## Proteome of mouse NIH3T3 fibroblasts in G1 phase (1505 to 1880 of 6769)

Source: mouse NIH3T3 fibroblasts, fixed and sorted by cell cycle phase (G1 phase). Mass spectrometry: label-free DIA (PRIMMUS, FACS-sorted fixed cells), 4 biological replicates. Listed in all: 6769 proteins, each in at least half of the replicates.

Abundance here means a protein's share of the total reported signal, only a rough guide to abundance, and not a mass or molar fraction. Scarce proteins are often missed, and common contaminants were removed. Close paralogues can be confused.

rank,gene_name,name,abundance (ppm)
1505,Vamp3,Vesicle-associated membrane protein 3,84
1506,Prrx1,Paired mesoderm homeobox protein 1,84
1507,Naa50,N-alpha-acetyltransferase 50,84
1508,Blvra,Biliverdin reductase A,84
1509,Ston1,Stonin-1,84
1510,Poldip2,Polymerase delta-interacting protein 2,84
1511,Hspbp1,Hsp70-binding protein 1,84
1512,Tmlhe,"Trimethyllysine dioxygenase, mitochondrial",84
1513,Suclg2,"Succinate--CoA ligase [GDP-forming] subunit beta, mitochondrial",84
1514,Rock2,Rho-associated protein kinase 2,84
1515,Mrpl40,Large ribosomal subunit protein mL40,84
1516,Lpcat3,Lysophospholipid acyltransferase 5,84
1517,Elmo2,Engulfment and cell motility protein 2,84
1518,Slc25a13,"Electrogenic aspartate/glutamate antiporter SLC25A13, mitochondrial",84
1519,Csrp2,Cysteine and glycine-rich protein 2,83
1520,Mrps27,Small ribosomal subunit protein mS27,83
1521,Snx6,Sorting nexin-6,83
1522,Prpf38b,Pre-mRNA-splicing factor 38B,83
1523,Snx12,Sorting nexin-12,83
1524,Dab2,Disabled homolog 2,83
1525,Mrpl14,Large ribosomal subunit protein uL14m,83
1526,Wdr12,Ribosome biogenesis protein WDR12,83
1527,Dpp3,Dipeptidyl peptidase 3,83
1528,Polr2b,DNA-directed RNA polymerase II subunit RPB2,83
1529,Cbr1,Carbonyl reductase [NADPH] 1,83
1530,Anln,Anillin,83
1531,Yap1,Transcriptional coactivator YAP1,83
1532,Nedd4l,E3 ubiquitin-protein ligase NEDD4-like,83
1533,Tomm70,Mitochondrial import receptor subunit TOM70,82
1534,Pawr,PRKC apoptosis WT1 regulator protein,82
1535,Drap1,Dr1-associated corepressor,82
1536,Luc7l,Putative RNA-binding protein Luc7-like 1,82
1537,Ogt,UDP-N-acetylglucosamine--peptide N-acetylglucosaminyltransferase 110 kDa subunit,82
1538,Ktn1,Kinectin,82
1539,Swap70,Switch-associated protein 70,82
1540,Pym1,Partner of Y14 and mago,82
1541,Hs2st1,Heparan sulfate 2-O-sulfotransferase 1,82
1542,Cobll1,Cordon-bleu protein-like 1,82
1543,Prps1,Ribose-phosphate pyrophosphokinase 1,82
1544,Cnpy2,Protein canopy homolog 2,82
1545,Zmpste24,CAAX prenyl protease 1 homolog,82
1546,Cab39,Calcium-binding protein 39,82
1547,Map1a,Microtubule-associated protein 1A,82
1548,Bax,Apoptosis regulator BAX,82
1549,Clpp,"ATP-dependent Clp protease proteolytic subunit, mitochondrial",82
1550,Pwp2,Periodic tryptophan protein 2 homolog,82
1551,Usp15,Ubiquitin carboxyl-terminal hydrolase 15,82
1552,Mia3,Transport and Golgi organization protein 1 homolog,82
1553,Acot2,"Acyl-coenzyme A thioesterase 2, mitochondrial",82
1554,Grb2,Growth factor receptor-bound protein 2,81
1555,Pitrm1,"Presequence protease, mitochondrial",81
1556,Smarce1,SWI/SNF-related matrix-associated actin-dependent regulator of chromatin subfamily E member 1,81
1557,Fermt2,Fermitin family homolog 2,81
1558,Fads3,Fatty acid desaturase 3,81
1559,Rpl37a,Large ribosomal subunit protein eL43,81
1560,Zcchc8,Zinc finger CCHC domain-containing protein 8,81
1561,Dus3l,tRNA-dihydrouridine(47) synthase [NAD(P)(+)]-like,81
1562,Adi1,Acireductone dioxygenase,81
1563,Poglut3,Protein O-glucosyltransferase 3,81
1564,Bcas2,Pre-mRNA-splicing factor SPF27,81
1565,Usp9x,Ubiquitin carboxyl-terminal hydrolase 9X,81
1566,Hdgfl2,Hepatoma-derived growth factor-related protein 2,81
1567,Mxra7,Matrix-remodeling-associated protein 7,80
1568,Rfc2,Replication factor C subunit 2,80
1569,Mrpl49,Large ribosomal subunit protein mL49,80
1570,Inf2,Inverted formin-2,80
1571,Ctnnbl1,Beta-catenin-like protein 1,80
1572,Alcam,CD166 antigen,80
1573,Tmtc3,Protein O-mannosyl-transferase TMTC3,80
1574,Rdh11,Retinol dehydrogenase 11,80
1575,Tmem14c,Transmembrane protein 14C,80
1576,Trim32,E3 ubiquitin-protein ligase TRIM32,80
1577,Nob1,RNA-binding protein NOB1,80
1578,Mrpl46,Large ribosomal subunit protein mL46,80
1579,Ehd3,EH domain-containing protein 3,80
1580,Camk2d,Calcium/calmodulin-dependent protein kinase type II subunit delta,80
1581,Rpa3,Replication protein A 14 kDa subunit,80
1582,Eif2b2,Translation initiation factor eIF2B subunit beta,80
1583,Arhgef2,Rho guanine nucleotide exchange factor 2,80
1584,Ddr2,Discoidin domain-containing receptor 2,80
1585,Plcb3,"1-phosphatidylinositol 4,5-bisphosphate phosphodiesterase beta-3",80
1586,Q8C3W1,Uncharacterized protein C1orf198 homolog,79
1587,Polr2f,"DNA-directed RNA polymerases I, II, and III subunit RPABC2",79
1588,Dcakd,Dephospho-CoA kinase domain-containing protein,79
1589,Tdh,"L-threonine 3-dehydrogenase, mitochondrial",79
1590,Wipi2,WD repeat domain phosphoinositide-interacting protein 2,79
1591,Inpp5d,"Phosphatidylinositol 3,4,5-trisphosphate 5-phosphatase 1",79
1592,Kif2a,Kinesin-like protein KIF2A,79
1593,Wipf1,WAS/WASL-interacting protein family member 1,79
1594,Hspa14,Heat shock 70 kDa protein 14,79
1595,Imp4,U3 small nucleolar ribonucleoprotein protein IMP4,79
1596,Tmco1,Calcium load-activated calcium channel,79
1597,Flii,Protein flightless-1 homolog,79
1598,Nop53,Ribosome biogenesis protein NOP53,79
1599,Tsn,Translin,79
1600,Pcm1,Pericentriolar material 1 protein,79
1601,Maoa,Amine oxidase [flavin-containing] A,79
1602,Arhgef1,Rho guanine nucleotide exchange factor 1,79
1603,Adrm1,Proteasomal ubiquitin receptor ADRM1,78
1604,Preb,Guanine nucleotide-exchange factor SEC12,78
1605,Apmap,Adipocyte plasma membrane-associated protein,78
1606,Fmnl3,Formin-like protein 3,78
1607,Cdipt,CDP-diacylglycerol--inositol 3-phosphatidyltransferase,78
1608,Dock7,Dedicator of cytokinesis protein 7,78
1609,Map2k2,Dual specificity mitogen-activated protein kinase kinase 2,78
1610,Ppp1r7,Protein phosphatase 1 regulatory subunit 7,78
1611,Lss,Lanosterol synthase,78
1612,Wbp11,WW domain-binding protein 11,78
1613,Csnk1a1,Casein kinase I isoform alpha,78
1614,Pno1,RNA-binding protein PNO1,78
1615,Mrps34,Small ribosomal subunit protein mS34,78
1616,Bysl,Bystin,78
1617,Nup133,Nuclear pore complex protein Nup133,78
1618,Pgam5,"Serine/threonine-protein phosphatase PGAM5, mitochondrial",78
1619,Cpt2,"Carnitine O-palmitoyltransferase 2, mitochondrial",78
1620,Dnajb6,DnaJ homolog subfamily B member 6,78
1621,Tmem263,Transmembrane protein 263,78
1622,Vwa5a,von Willebrand factor A domain-containing protein 5A,77
1623,Ca13,Carbonic anhydrase 13,77
1624,Macf1,"Microtubule-actin cross-linking factor 1, isoforms 1/2/3/4",77
1625,Drg1,Developmentally-regulated GTP-binding protein 1,77
1626,Ppih,Peptidyl-prolyl cis-trans isomerase H,77
1627,Nxn,Nucleoredoxin,77
1628,Ssr3,Translocon-associated protein subunit gamma,77
1629,Sar1b,Small COPII coat GTPase SAR1B,77
1630,Ints1,Integrator complex subunit 1,77
1631,Srp54,Signal recognition particle subunit SRP54,77
1632,Ddx27,Probable ATP-dependent RNA helicase DDX27,77
1633,Gstm2,Glutathione S-transferase Mu 2,77
1634,Mtch2,Mitochondrial carrier homolog 2,77
1635,Tpbg,Trophoblast glycoprotein,77
1636,Q9D937,Uncharacterized protein C11orf98 homolog,77
1637,Eea1,Early endosome antigen 1,77
1638,Huwe1,E3 ubiquitin-protein ligase HUWE1,77
1639,Tm9sf4,Transmembrane 9 superfamily member 4,77
1640,Ptk2,Focal adhesion kinase 1,77
1641,Ankfy1,Rabankyrin-5,77
1642,Impact,Protein IMPACT,77
1643,Nmd3,60S ribosomal export protein NMD3,77
1644,Ptcd3,Small ribosomal subunit protein mS39,77
1645,Dbnl,Drebrin-like protein,77
1646,Bola2,BolA-like protein 2,77
1647,Dynlrb1,Dynein light chain roadblock-type 1,77
1648,Bles03,UPF0696 protein C11orf68 homolog,77
1649,Scyl1,N-terminal kinase-like protein,76
1650,Tpp1,Tripeptidyl-peptidase 1,76
1651,Dis3,Exosome complex exonuclease RRP44,76
1652,Dctn1,Dynactin subunit 1,76
1653,Pdcl3,Phosducin-like protein 3,76
1654,Sh3kbp1,SH3 domain-containing kinase-binding protein 1,76
1655,Nup50,Nuclear pore complex protein Nup50,76
1656,Dsg2,Desmoglein-2,76
1657,Pofut2,GDP-fucose protein O-fucosyltransferase 2,76
1658,Rala,Ras-related protein Ral-A,76
1659,Pgm2,Phosphopentomutase,76
1660,Lamp2,Lysosome-associated membrane glycoprotein 2,76
1661,Wnk1,Serine/threonine-protein kinase WNK1,76
1662,Cggbp1,CGG triplet repeat-binding protein 1,76
1663,Cul4b,Cullin-4B,76
1664,Lsm7,U6 snRNA-associated Sm-like protein LSm7,76
1665,Iars2,"Isoleucine--tRNA ligase, mitochondrial",75
1666,Rpf2,Ribosome production factor 2 homolog,75
1667,Ankle2,Ankyrin repeat and LEM domain-containing protein 2,75
1668,Nup155,Nuclear pore complex protein Nup155,75
1669,Pea15,Astrocytic phosphoprotein PEA-15,75
1670,Mrps16,Small ribosomal subunit protein bS16m,75
1671,Rbms1,"RNA-binding motif, single-stranded-interacting protein 1",75
1672,Aldh4a1,"Delta-1-pyrroline-5-carboxylate dehydrogenase, mitochondrial",75
1673,Aldh9a1,4-trimethylaminobutyraldehyde dehydrogenase,75
1674,Wls,Protein wntless homolog,75
1675,Specc1,Cytospin-B,75
1676,Cdk5,Cyclin-dependent kinase 5,75
1677,Cops7a,COP9 signalosome complex subunit 7a,75
1678,Lclat1,Lysocardiolipin acyltransferase 1,75
1679,Dlg1,Disks large homolog 1,75
1680,Praf2,PRA1 family protein 2,75
1681,Sart1,U4/U6.U5 tri-snRNP-associated protein 1,75
1682,Col4a1,Collagen alpha-1(IV) chain,75
1683,Lrrc40,Leucine-rich repeat-containing protein 40,74
1684,Wdr18,WD repeat-containing protein 18,74
1685,Ppp6c,Serine/threonine-protein phosphatase 6 catalytic subunit,74
1686,Psmf1,Proteasome inhibitor PI31 subunit,74
1687,Prpf3,U4/U6 small nuclear ribonucleoprotein Prp3,74
1688,Cbr3,Carbonyl reductase [NADPH] 3,74
1689,Get4,Golgi to ER traffic protein 4 homolog,74
1690,Ranbp3,Ran-binding protein 3,74
1691,Sec13,Protein SEC13 homolog,74
1692,Hnrnpll,Heterogeneous nuclear ribonucleoprotein L-like,74
1693,Fam98b,Protein FAM98B,74
1694,Cirbp,Cold-inducible RNA-binding protein,74
1695,Tsr1,Pre-rRNA-processing protein TSR1 homolog,74
1696,Cltb,Clathrin light chain B,74
1697,Klc2,Kinesin light chain 2,74
1698,Cherp,Calcium homeostasis endoplasmic reticulum protein,74
1699,Gorasp2,Golgi reassembly-stacking protein 2,74
1700,Arl2,ADP-ribosylation factor-like protein 2,73
1701,Letm1,Mitochondrial proton/calcium exchanger protein,73
1702,Ap3b1,AP-3 complex subunit beta-1,73
1703,Gdi1,Rab GDP dissociation inhibitor alpha,73
1704,Morf4l2,Mortality factor 4-like protein 2,73
1705,Fbxo6,F-box only protein 6,73
1706,Pmm2,Phosphomannomutase 2,73
1707,Sfr1,Swi5-dependent recombination DNA repair protein 1 homolog,73
1708,Ube3a,Ubiquitin-protein ligase E3A,73
1709,Cisd1,CDGSH iron-sulfur domain-containing protein 1,73
1710,Nradd,Death domain-containing membrane protein NRADD,73
1711,Cpd,Carboxypeptidase D,73
1712,Polr2l,"DNA-directed RNA polymerases I, II, and III subunit RPABC5",73
1713,Thoc2,THO complex subunit 2,73
1714,Adam17,Disintegrin and metalloproteinase domain-containing protein 17,73
1715,Rrm1,Ribonucleoside-diphosphate reductase large subunit,73
1716,Colec12,Collectin-12,73
1717,Rai14,Ankycorbin,73
1718,Cnot3,CCR4-NOT transcription complex subunit 3,72
1719,Glod4,Glyoxalase domain-containing protein 4,72
1720,Klhl22,Kelch-like protein 22,72
1721,Pum3,Pumilio homolog 3,72
1722,Eps15l1,Epidermal growth factor receptor substrate 15-like 1,72
1723,Sh3bgrl,Adapter Sh3bgrl,72
1724,Lrrc47,Leucine-rich repeat-containing protein 47,72
1725,Emc7,Endoplasmic reticulum membrane protein complex subunit 7,72
1726,Ppp6r3,Serine/threonine-protein phosphatase 6 regulatory subunit 3,72
1727,Rpl7l1,Large ribosomal subunit protein uL30-like 1,72
1728,Ccdc86,Coiled-coil domain-containing protein 86,72
1729,Rpl37,Large ribosomal subunit protein eL37,72
1730,Parva,Alpha-parvin,72
1731,Pdia5,Protein disulfide-isomerase A5,72
1732,Ppp1cb,Serine/threonine-protein phosphatase PP1-beta catalytic subunit,72
1733,Aaas,Aladin,72
1734,Mydgf,Myeloid-derived growth factor,72
1735,Htatsf1,17S U2 SnRNP complex component HTATSF1,72
1736,Hells,Lymphocyte-specific helicase,72
1737,Lsm14a,Protein LSM14 homolog A,71
1738,Cnot1,CCR4-NOT transcription complex subunit 1,71
1739,Ndufb10,NADH dehydrogenase [ubiquinone] 1 beta subcomplex subunit 10,71
1740,Sntb2,Beta-2-syntrophin,71
1741,Stt3b,Dolichyl-diphosphooligosaccharide--protein glycosyltransferase subunit STT3B,71
1742,Oga,Protein O-GlcNAcase,71
1743,Cers2,Ceramide synthase 2,71
1744,Ndrg3,Protein NDRG3,71
1745,Pfdn5,Prefoldin subunit 5,71
1746,Capn1,Calpain-1 catalytic subunit,71
1747,Dag1,Dystroglycan 1,71
1748,Glipr2,Golgi-associated plant pathogenesis-related protein 1,71
1749,Naa10,N-alpha-acetyltransferase 10,71
1750,Itga3,Integrin alpha-3,71
1751,Ubl5,Ubiquitin-like protein 5,71
1752,Clip1,CAP-Gly domain-containing linker protein 1,71
1753,Ap1m1,AP-1 complex subunit mu-1,71
1754,Shmt1,"Serine hydroxymethyltransferase, cytosolic",71
1755,Baiap2,BAR/IMD domain-containing adapter protein 2,71
1756,Plod1,"Procollagen-lysine,2-oxoglutarate 5-dioxygenase 1",71
1757,Dglucy,"D-glutamate cyclase, mitochondrial",70
1758,Tmem167a,Protein kish-A,70
1759,Nxf1,Nuclear RNA export factor 1,70
1760,Rfc4,Replication factor C subunit 4,70
1761,Myo18a,Unconventional myosin-XVIIIa,70
1762,Atox1,Copper transport protein ATOX1,70
1763,Ppp4c,Serine/threonine-protein phosphatase 4 catalytic subunit,70
1764,Chmp5,Charged multivesicular body protein 5,70
1765,Snap47,Synaptosomal-associated protein 47,70
1766,Prpf38a,Pre-mRNA-splicing factor 38A,70
1767,Nup160,Nuclear pore complex protein Nup160,70
1768,Tbl3,Transducin beta-like protein 3,70
1769,Nisch,Nischarin,70
1770,H2bc12,Histone H2B type 1-K,70
1771,Rap1gds1,Rap1 GTPase-GDP dissociation stimulator 1,70
1772,Snap29,Synaptosomal-associated protein 29,70
1773,Pbdc1,Protein PBDC1,70
1774,Osbp,Oxysterol-binding protein 1,70
1775,Ube2h,Ubiquitin-conjugating enzyme E2 H,70
1776,Txlna,Alpha-taxilin,70
1777,Pmpca,Mitochondrial-processing peptidase subunit alpha,70
1778,Cbfb,Core-binding factor subunit beta,70
1779,Rrp1,Ribosomal RNA processing protein 1 homolog A,69
1780,Gtf2a1,Transcription initiation factor IIA subunit 1,69
1781,Snx5,Sorting nexin-5,69
1782,Nexn,Nexilin,69
1783,Tsg101,Tumor susceptibility gene 101 protein,69
1784,Xpc,DNA repair protein complementing XP-C cells homolog,69
1785,Micall2,MICAL-like protein 2,69
1786,Ckmt1,"Creatine kinase U-type, mitochondrial",69
1787,Dnajc7,DnaJ homolog subfamily C member 7,69
1788,Asf1a,Histone chaperone ASF1A,69
1789,Runx3,Runt-related transcription factor 3,69
1790,Carm1,Histone-arginine methyltransferase CARM1,69
1791,Ncapd2,Condensin complex subunit 1,69
1792,Myo1e,Unconventional myosin-Ie,69
1793,Psmg2,Proteasome assembly chaperone 2,69
1794,Nup88,Nuclear pore complex protein Nup88,69
1795,Gigyf2,GRB10-interacting GYF protein 2,69
1796,Picalm,Phosphatidylinositol-binding clathrin assembly protein,69
1797,Pycr3,Pyrroline-5-carboxylate reductase 3,68
1798,Birc6,Dual E2 ubiquitin-conjugating enzyme/E3 ubiquitin-protein ligase BIRC6,68
1799,Znf593,Zinc finger protein 593,68
1800,Arf6,ADP-ribosylation factor 6,68
1801,Brd4,Bromodomain-containing protein 4,68
1802,Utp3,Something about silencing protein 10,68
1803,Yy1,Transcriptional repressor protein YY1,68
1804,Mmp14,Matrix metalloproteinase-14,68
1805,Wasl,Actin nucleation-promoting factor WASL,68
1806,Ndufb5,"NADH dehydrogenase [ubiquinone] 1 beta subcomplex subunit 5, mitochondrial",68
1807,Hmbs,Porphobilinogen deaminase,68
1808,Exoc7,Exocyst complex component 7,68
1809,Nploc4,Nuclear protein localization protein 4 homolog,68
1810,Vps36,Vacuolar protein-sorting-associated protein 36,68
1811,Dnajb1,DnaJ homolog subfamily B member 1,68
1812,Tanc2,Protein TANC2,68
1813,Nop10,H/ACA ribonucleoprotein complex subunit 3,68
1814,Rbmx,"RNA-binding motif protein, X chromosome",68
1815,Ubac2,Ubiquitin-associated domain-containing protein 2,68
1816,Utp18,U3 small nucleolar RNA-associated protein 18 homolog,67
1817,Rps19bp1,Active regulator of SIRT1,67
1818,Msrb3,"Methionine-R-sulfoxide reductase B3, mitochondrial",67
1819,Clic4,Chloride intracellular channel protein 4,67
1820,Itga6,Integrin alpha-6,67
1821,Ddx19a,ATP-dependent RNA helicase DDX19A,67
1822,Fads1,Acyl-CoA (8-3)-desaturase,67
1823,Ndufa8,NADH dehydrogenase [ubiquinone] 1 alpha subcomplex subunit 8,67
1824,Derl1,Derlin-1,67
1825,Ogfr,Opioid growth factor receptor,67
1826,Emg1,Ribosomal RNA small subunit methyltransferase NEP1,67
1827,Tmed2,Transmembrane emp24 domain-containing protein 2,67
1828,Ube2e3,Ubiquitin-conjugating enzyme E2 E3,67
1829,Top2b,DNA topoisomerase 2-beta,67
1830,Dnajc2,DnaJ homolog subfamily C member 2,67
1831,Flot1,Flotillin-1,67
1832,Rab34,Ras-related protein Rab-34,67
1833,Clpx,"ATP-dependent clpX-like chaperone, mitochondrial",67
1834,Pdcd10,Programmed cell death protein 10,67
1835,Mrpl45,Large ribosomal subunit protein mL45,67
1836,Lmf2,Lipase maturation factor 2,67
1837,Pus7,Pseudouridylate synthase 7 homolog,66
1838,Plp2,Proteolipid protein 2,66
1839,Wasf2,Actin-binding protein WASF2,66
1840,Cp,Ceruloplasmin,66
1841,Scoc,Short coiled-coil protein,66
1842,Plgrkt,Plasminogen receptor (KT),66
1843,Prpsap2,Phosphoribosyl pyrophosphate synthase-associated protein 2,66
1844,Prpf31,U4/U6 small nuclear ribonucleoprotein Prp31,66
1845,Hectd1,E3 ubiquitin-protein ligase HECTD1,66
1846,Jak3,Tyrosine-protein kinase JAK3,66
1847,Utp4,U3 small nucleolar RNA-associated protein 4 homolog,66
1848,Mmut,"Methylmalonyl-CoA mutase, mitochondrial",66
1849,Pole3,DNA polymerase epsilon subunit 3,66
1850,Cep170,Centrosomal protein of 170 kDa,66
1851,Pon3,Serum paraoxonase/lactonase 3,66
1852,Mcts1,Malignant T-cell-amplified sequence 1,66
1853,Hdac2,Histone deacetylase 2,66
1854,Mrpl24,Large ribosomal subunit protein uL24m,66
1855,Gmds,"GDP-mannose 4,6 dehydratase",66
1856,Srp9,Signal recognition particle 9 kDa protein,66
1857,Pdcd5,Programmed cell death protein 5,66
1858,Cuta,Protein CutA,66
1859,Srpra,Signal recognition particle receptor subunit alpha,66
1860,Cops5,COP9 signalosome complex subunit 5,65
1861,Sun2,SUN domain-containing protein 2,65
1862,P3h1,Prolyl 3-hydroxylase 1,65
1863,Mrpl11,Large ribosomal subunit protein uL11m,65
1864,Cd34,Hematopoietic progenitor cell antigen CD34,65
1865,Herc4,Probable E3 ubiquitin-protein ligase HERC4,65
1866,Diablo,Diablo IAP-binding mitochondrial protein,65
1867,Cers5,Ceramide synthase 5,65
1868,Ubr5,E3 ubiquitin-protein ligase UBR5,65
1869,Itpa,Inosine triphosphate pyrophosphatase,65
1870,Mia2,Melanoma inhibitory activity protein 2,65
1871,Cndp2,Cytosolic non-specific dipeptidase,65
1872,Arfgap2,ADP-ribosylation factor GTPase-activating protein 2,65
1873,Akr1e2,"1,5-anhydro-D-fructose reductase",65
1874,Atp6v1g1,V-type proton ATPase subunit G 1,65
1875,Llph,Protein LLP homolog,65
1876,Nvl,Nuclear valosin-containing protein-like,65
1877,Echs1,"Enoyl-CoA hydratase, mitochondrial",64
1878,Tm9sf2,Transmembrane 9 superfamily member 2,64
1879,Cnbp,CCHC-type zinc finger nucleic acid binding protein,64
1880,Fads2,Acyl-CoA 6-desaturase,64